**Rattus norvegicus Rnf121 (Ring finger protein 121)**

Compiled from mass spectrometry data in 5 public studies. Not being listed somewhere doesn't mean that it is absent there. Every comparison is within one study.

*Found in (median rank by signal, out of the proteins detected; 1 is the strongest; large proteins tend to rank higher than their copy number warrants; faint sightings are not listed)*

INS-1E cells: #5100 of 10000 (1 study)
bone marrow mesenchymal stromal cells: #4600 of 7300 (1 study)
cultured neuronal cells: #4400 of 6300 (1 study)

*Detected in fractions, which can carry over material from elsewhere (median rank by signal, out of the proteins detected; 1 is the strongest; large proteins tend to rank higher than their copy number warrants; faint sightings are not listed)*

INS-1E cells, membranes: #2200 of 9300 (1 study)

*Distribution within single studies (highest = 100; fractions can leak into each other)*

fractions of INS-1E cells: membranes 100, whole 27, nucleus 17

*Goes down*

7-day myotubes vs undifferentiated myoblasts — membrane-enriched fraction of rat L6 myoblast cell line differentiated into myotubes — 1.4× (n=3)

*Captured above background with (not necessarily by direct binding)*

UV crosslinking vs no UV, after pacSph labelling — streptavidin pull-downs of pacSph-labelled sphingolipid-protein complexes from Sgpl1-knockout rat Ins1E cells — 7× (n=4, technical repeats)

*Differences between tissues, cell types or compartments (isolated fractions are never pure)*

membrane fraction vs total lysate — Rattus norvegicus INS-1E cells — 2.9× higher (n=3)
nucleus vs total lysate — Rattus norvegicus INS-1E cells — 1.7× lower (n=3)